# AKAP11 (A-kinase anchor protein 11) in Homo sapiens (entries 1 to 203 of 406)

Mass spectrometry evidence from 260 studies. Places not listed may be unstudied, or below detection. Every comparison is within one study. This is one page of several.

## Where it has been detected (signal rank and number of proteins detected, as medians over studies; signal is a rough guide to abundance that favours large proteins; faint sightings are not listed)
• LM2 cells | no. 700 of 7400 (1 study)
• fibroblasts | no. 1200 of 7300 (3 studies, 780 to 4600)
• fibroblasts (Homo sapiens with Murine respirovirus) | no. 1300 of 7300 (1 study)
• RC-K8 cells | no. 1300 of 7800 (1 study)
• A549-ACE2 cells (Homo sapiens with Severe acute respiratory syndrome-related coronavirus) | no. 1400 of 5700 (1 study)
• A549-ACE2 cells | no. 1500 of 5700 (1 study)
• A549-ACE2 cells (Homo sapiens with Severe acute respiratory syndrome coronavirus 2) | no. 1600 of 5700 (1 study)
• HFFF-TERT fibroblasts (Homo sapiens with Vaccinia virus) | no. 1800 of 6900 (2 studies, 1500 to 2100)
• mesenchymal stem cells | no. 1800 of 6900 (2 studies, 1300 to 2400)
• HFFF-TERT fibroblasts | no. 1800 of 6900 (2 studies, 1600 to 2100)
• K029A cells | no. 1900 of 6600 (1 study)
• MRC-5 cells (Homo sapiens with Simian adenovirus Y25 with Severe acute respiratory syndrome coronavirus 2) | no. 1900 of 5900 (1 study)
• BT-20 cells | no. 2200 of 8100 (1 study)
• SK-MEL-28 cells | no. 2700 of 11000 (1 study)
• MRC-5 cells | no. 2000 of 5900 (1 study)
• OCI-Ly1 cells | no. 2300 of 7900 (1 study)
• KBM-7 cells | no. 2300 of 7500 (1 study)
• renal proximal tubular epithelial cells (Homo sapiens with BK polyomavirus) | no. 2400 of 7500 (1 study)
• 1BR3-hTERT cells | no. 2500 of 7400 (1 study)
• renal proximal tubular epithelial cells | no. 2500 of 7500 (1 study)
• BT-549 cells | no. 2500 of 7200 (2 studies, 650 to 4300)
• kidney tubular epithelial cells | no. 2800 of 9200 (1 study)
• Hs 578T cells | no. 2200 of 5500 (1 study)
• DLD-1 cells | no. 2600 of 7800 (2 studies, 1700 to 3600)
• bone marrow mesenchymal stem cells | no. 2500 of 7100 (1 study)
• 1321N1 cells | no. 3300 of 11000 (1 study)
• JJN-3 cells | no. 3000 of 8400 (1 study)
• foreskin fibroblasts | no. 2800 of 7200 (1 study)
• testis | no. 2500 of 5700 (1 study)
• mesangial cells | no. 2700 of 6800 (1 study)
• NCI-H929 cells | no. 3100 of 8500 (1 study)
• osteoblasts | no. 2800 of 7100 (1 study)
• HFFF2 cells | no. 2800 of 6700 (1 study)
• SUM159PT cells | no. 2700 of 6200 (2 studies, 2400 to 3000)
• urothelial cells (Homo sapiens with BK polyomavirus) | no. 3100 of 7500 (1 study)
• pleura | no. 2600 of 5500 (1 study)
• MDA-MB-468 cells | no. 3700 of 11000 (1 study)
• SaOS-2 cells | no. 3100 of 7000 (1 study)
• urothelial cells | no. 3200 of 7500 (1 study)
• MD55A3 cells | no. 3200 of 7700 (1 study)
• left atrium | no. 2700 of 5300 (1 study)
• Tig120 fibroblasts | no. 2200 of 3500 (1 study)
• U-87 MG cells | no. 3400 of 7900 (2 studies, 2800 to 3900)
• Huh7 cells | no. 4000 of 11000 (1 study)
• giant cell tumor of bone cells | no. 3200 of 7000 (1 study)
• cancer-associated fibroblasts | no. 3000 of 6400 (1 study)
• SCaBER cells | no. 2800 of 5400 (1 study)
• hTERT RPE-1 cells | no. 3400 of 7800 (2 studies, 1700 to 5200)
• germinal vesicle oocytes | no. 3100 of 6000 (1 study)
• left ventricle | no. 2900 of 5000 (1 study)
• OV81.2 cells | no. 3400 of 7200 (1 study)
• 22Rv1 cells | no. 3500 of 7300 (1 study)
• OV231 cells | no. 3500 of 7200 (1 study)
• Mast97 cells | no. 3800 of 8700 (1 study)
• HCT116 cells | no. 3600 of 7600 (10 studies, middle half 2900 to 4700)
• CD34+ hematopoietic stem/progenitor cells | no. 3500 of 7000 (1 study)
• skin fibroblasts | no. 3300 of 6400 (2 studies, 2500 to 4200)
• RCC4 cells | no. 3300 of 6300 (1 study)
• liver | no. 2800 of 4600 (2 studies, 2700 to 3000)
• TIG-3 cells | no. 3500 of 6700 (1 study)
• PANC-1 cells | no. 3700 of 7800 (3 studies, 2500 to 5800)
• LX-2 cells | no. 3600 of 7300 (2 studies, 2300 to 4900)
• D283 Med cells | no. 4200 of 9600 (1 study)
• HEK293T cells | no. 3700 of 7600 (9 studies, middle half 3500 to 4700)
• LP-1 cells | no. 3900 of 8100 (1 study)
• HT-1080 cells | no. 4000 of 8500 (2 studies, 3900 to 4100)
• HaCaT cells (Homo sapiens with Human alphaherpesvirus 1) | no. 3300 of 5800 (1 study)
• soleus muscle | no. 3300 of 5800 (1 study)
• articular chondrocytes | no. 3700 of 7200 (1 study)
• HaCaT cells | no. 3700 of 7100 (2 studies, 3100 to 4300)
• SU.86.86 cells | no. 4000 of 7900 (1 study)
• MAST109 cells | no. 4200 of 8700 (1 study)
• prefrontal cortex | no. 4200 of 8500 (1 study)
• iPSC-derived microglia | no. 3600 of 6500 (1 study)
• glioblastoma cells | no. 4300 of 8700 (2 studies, 3900 to 4600)
• right atrium | no. 3300 of 5200 (2 studies, 3100 to 3500)
• lymphoma cell lines | no. 4400 of 9100 (1 study)
• osteosarcoma cells | no. 3900 of 7100 (1 study)
• MDA-MB-231 cells | no. 3900 of 7000 (9 studies, middle half 2300 to 4700)
• LS180 cells | no. 4900 of 11000 (1 study)
• COR-L24 cells | no. 4400 of 8500 (1 study)
• ARPE-19 cells | no. 4300 of 8300 (1 study)
• SW1990 cells | no. 4000 of 7000 (1 study)
• RKO cells | no. 4100 of 7300 (1 study)
• RPMI 8226 cells | no. 3400 of 4900 (1 study)
• pericytes (Homo sapiens with Severe acute respiratory syndrome coronavirus 2) | no. 3900 of 6500 (1 study)
• HAP1 cells | no. 4500 of 8600 (3 studies, 2800 to 5700)
• pericytes (Homo sapiens with Human immunodeficiency virus 1 with Severe acute respiratory syndrome coronavirus 2) | no. 3900 of 6500 (1 study)
• BJ-5ta cells | no. 3900 of 6400 (1 study)
• cancer cell lines | no. 4100 of 6900 (2 studies, 3900 to 4300)
• HFFF-TERT fibroblasts (Homo sapiens with human cytomegalovirus) | no. 3700 of 5800 (1 study)
• stem cell-derived cerebral organoids | no. 3700 of 5600 (1 study)
• peripheral blood mononuclear cells | no. 3800 of 5900 (1 study)
• MelJuSo cells | no. 4100 of 6700 (1 study)
• HFFF2 cells (Homo sapiens with Human betaherpesvirus 5) | no. 4100 of 6800 (1 study)
• SD-1 cells | no. 3800 of 5700 (1 study)
• THP-1 macrophages | no. 4000 of 6300 (2 studies, 3600 to 4300)
• THP-1 cells | no. 4200 of 7100 (1 study)
• ML-2 cells | no. 3800 of 5800 (1 study)
• pericytes | no. 4100 of 6500 (1 study)
• MCF7 cells | no. 4200 of 6900 (11 studies, middle half 3300 to 4700)
• JeKo-1 cells | no. 3800 of 5500 (1 study)
• naive T cells | no. 3700 of 5400 (1 study)
• MCF7 and T47D cells | no. 4400 of 7400 (1 study)
• NALM-6 cells | no. 4600 of 8100 (1 study)
• SET-2 cells | no. 3900 of 5900 (1 study)
• TEX cells | no. 4300 of 6800 (1 study)
• cholangiocytes | no. 4500 of 7500 (1 study)
• T24 cells | no. 3900 of 5700 (1 study)
• PSN1 cells | no. 4900 of 8900 (1 study)
• A375 cells | no. 4600 of 8000 (3 studies, 3200 to 5300)
• embryoid bodies | no. 4400 of 7200 (1 study)
• MM6 cells | no. 4000 of 5900 (1 study)
• HEK293 cells | no. 4400 of 7100 (8 studies, middle half 3600 to 4700)
• Jurkat cells | no. 4700 of 8100 (4 studies, 1700 to 5900)
• PC-3 cells | no. 4800 of 8300 (2 studies, 4500 to 5000)
• CD4+ T cells | no. 4600 of 7700 (2 studies, 4500 to 4700)
• OPM-2 cells | no. 4700 of 8100 (1 study)
• HL-60 cells | no. 4000 of 5700 (1 study)
• melanoma cells | no. 4500 of 7400 (1 study)
• KCNR cells | no. 5000 of 8700 (1 study)
• TT cells | no. 4800 of 8100 (1 study)
• T-ALL cells | no. 4600 of 7500 (1 study)
• cultured adipocytes | no. 4100 of 6000 (1 study)
• iPSC-derived macrophages | no. 4500 of 7200 (2 studies, 3300 to 5800)
• glioma stem cells | no. 5000 of 8500 (2 studies, 4800 to 5200)
• MIA PaCa-2 cells | no. 4400 of 6500 (2 studies, 3900 to 4800)
• OECM-1 cells | no. 4400 of 6700 (1 study)
• synovial membrane | no. 4500 of 7000 (1 study)
• K562 cells | no. 4800 of 7700 (7 studies, 3300 to 5400)
• valve interstitial cells | no. 4800 of 7600 (1 study)
• iPSC-derived retinal pigment epithelium | no. 4800 of 7600 (1 study)
• dermal fibroblasts | no. 4400 of 6400 (3 studies, 2600 to 5800)
• AsPC-1 cells | no. 4500 of 6700 (1 study)
• Ishikawa cells | no. 4600 of 6800 (1 study)
• induced pluripotent stem cells | no. 4900 of 7600 (2 studies, 4700 to 5000)
• THP-1 macrophages (Homo sapiens with Vaccinia virus) | no. 4800 of 7200 (1 study)
• metastatic pancreatic ductal adenocarcinoma tumor | no. 4700 of 7000 (1 study)
• NB1 cells | no. 5200 of 8300 (2 studies, 3500 to 6900)
• embryonic stem cells | no. 5500 of 9300 (2 studies, 4900 to 6100)
• MFM223 and MDA-MB-231 cells | no. 4700 of 6900 (1 study)
• SH-SY5Y cells | no. 5500 of 9000 (4 studies, 4900 to 6400)
• GAMG cells | no. 4900 of 7400 (1 study)
• Ewing sarcoma cells | no. 4900 of 7300 (1 study)
• SW480 cells | no. 5000 of 7500 (4 studies, 3600 to 5800)
• HFFF-TERT fibroblasts (Homo sapiens with Human betaherpesvirus 5) | no. 4800 of 7000 (2 studies, 4300 to 5300)
• A-498 cells | no. 5000 of 7400 (1 study)
• NCI-H660 cells | no. 5700 of 9500 (1 study)
• SK-MEL-147 cells | no. 5200 of 8000 (1 study)
• HMC3 cells | no. 5300 of 8200 (1 study)
• SNU-C5 cells | no. 5200 of 8000 (1 study)
• SNU-C5 cells (Homo sapiens with Escherichia coli) | no. 5700 of 9100 (1 study)
• LNCaP cells | no. 5600 of 8800 (1 study)
• A549 cells | no. 5400 of 8000 (3 studies, 4400 to 5800)
• MEL202 R625G-DEG cells | no. 5400 of 7900 (1 study)
• Flp-In 293 cells | no. 5300 of 7700 (1 study)
• Flp-In T-REx 293 cells | no. 5700 of 8300 (1 study)
• Merkel cell carcinoma xenograft tumor (Homo sapiens with Mus musculus) | no. 6500 of 11000 (1 study)
• prostate cancer cells | no. 6200 of 9600 (1 study)
• T-REx-293 cells | no. 6100 of 8900 (1 study)
• colorectal tumor | no. 6700 of 10000 (1 study)

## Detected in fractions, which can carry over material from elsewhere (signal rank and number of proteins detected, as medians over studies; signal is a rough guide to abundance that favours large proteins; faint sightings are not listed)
• fibroblasts, cytosol | no. 650 of 6100 (1 study)
• fibroblasts, cytosol (Homo sapiens with Murine respirovirus) | no. 670 of 5900 (1 study)
• fibroblasts, organelles (Homo sapiens with Murine respirovirus) | no. 1800 of 6700 (1 study)
• fibroblasts, organelles | no. 1900 of 6700 (1 study)

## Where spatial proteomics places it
• cytosol | NCI-H1568 cells
• nuclear outer membrane-endoplasmic reticulum membrane network (UniProt gives cytoplasm and cytoskeleton) | HEK293 cells
• endoplasmic reticulum (UniProt gives cytoplasm and cytoskeleton) | HEK293 cells

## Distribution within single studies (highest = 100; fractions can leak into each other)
• central nervous system cancer cell lines 100, bone cancer cell lines 97, skin cancer cell lines 76, soft tissue cancer cell lines 72, down to pleura cancer cell lines 36
• BT-549 cells 100, LCC2 cells 91, HCC1187 cells 88, MCF7 cells 83, down to HCC70 cells 57
• HCC38 cells 100, MCF7 cells 65, BT-20 cells 65, MDA-MB-157 cells 57, down to SUM149PT cells 38
• BT-549 cells 100, HCC1937 cells 64, MDA-MB-453 cells 63, MDA-MB-231 cells 59, down to HCC2157 cells 28
• foreskin fibroblasts 100, embryoid bodies 42, induced pluripotent stem cells 36
• foreskin fibroblasts 100, embryonic stem cells 54, embryoid bodies 45
• foreskin fibroblasts 100, embryonic stem cells 52, embryoid bodies 41
• TANOUE cells 100, COG-LL-394h cells 98, TALL-104 cells 86, COG-LL-355h cells 79, down to SEM cells 35
• COR-L24 cells 100, SU.86.86 cells 97, TT cells 68, KYSE-270 cells 16
• RPE1 cells 100, HCT116 cells 70, HEK293T cells 52, U2OS cells 31
• fractions of neural stem cells: nucleus 100, whole 36, cytosol 28
• fractions of HEK293T cells: REEP5-positive ER membrane vesicles 100, microsomes 46, whole 33
• fractions of HEK293T cells: SEC61b-positive ER membrane vesicles 100, microsomes 51, whole 27

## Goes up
• EBV infection (2 days) vs uninfected — primary B cells isolated from human peripheral blood and cultured — 1.4× (n=3)
• luminespib vs DMSO — CT5-3hTERT cancer-associated fibroblast spheroids — 2× (n=3)
• chronic heat stress 39 °C for 1 day vs 37 °C, wild type — human HEK293T cells — 1.7× (n=3)
• chronic heat stress 39 °C for 4 days vs 37 °C, wild type — human HEK293T cells — 1.6× (n=3)
• chronic heat stress 39 °C for 4 days vs 37 °C, Hsp90α knockout — human HEK293T cells — 2.7× (n=3)
• chronic heat stress 39 °C for 4 days vs 37 °C, Hsp90β knockout — human HEK293T cells — 1.7× (n=3)
• Ngn2-induced neurons (18 days) vs hiPSCs — human hiPSC-derived Ngn2-induced neurons vs human hiPSCs — 2.7× (n=2)
• ATG12 knockout vs wild type — day-12 induced neurons derived from human H9 embryonic stem cells — 2.7× (n=3)
• ATG12 knockout vs wild type — human H9 embryonic stem cell-derived induced neurons at day 20 of differentiation — 4.8× (n=4)
• erdafitinib-resistant vs parental — human JMSU1 bladder cancer cells — 1.8× (n=3)
• chronic BRAF-inhibitor resistant vs parental, both DMSO-treated — human K029A melanoma cells — 1.9× (n=3)
• ATP6V1E1 knockdown vs non-targeting control — lysosomes isolated by Lyso-IP from human K562 CRISPRi cells (total lysosomal extract) — 4.8× (n=3)
• PUM2 siRNA vs non-targeting siRNA — human KGN granulosa tumor cells — 1.6× (n=3)
• co-culture with neural progenitor cells vs spheroids alone — human MCF-7 breast cancer cells FACS-sorted from 3D spheroids — 1.5× (n=4)
• IFN-γ (48 h) vs no IFN-γ, both with negative control siRNA — human NCI-H1944 lung adenocarcinoma cells — 1.4× (n=3)
• day 59 duct-like organoids vs day 13 pancreatic progenitors — pancreatic cells differentiated in vitro from human embryonic stem cell line HUES8 — 1.4× (n=3)
• 8 days vs 0 min of differentiation — human pluripotent stem cells differentiating into cerebral organoids — 1.4× (n=4)
• chloroquine vs untreated — small extracellular vesicles from human triple-negative breast cancer cells — 1.3× (n=3)
• chloroquine vs untreated, both in MAP1LC3B knockout — small extracellular vesicles from human triple-negative breast cancer cells — 1.4× (n=2)

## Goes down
• CR-1-31-B (10 nM, 36 h) vs DMSO — BRAF-inhibitor-resistant human A375R melanoma cells selected with PLX4032 — 1.5× (n=4)
• 17-AAG vs DMSO, in wild-type cells — human cultured cell line — 2.1× (n=3)
• CHIP knockout vs wild type, both with DMSO — human cultured cell line — 2.8× (n=3)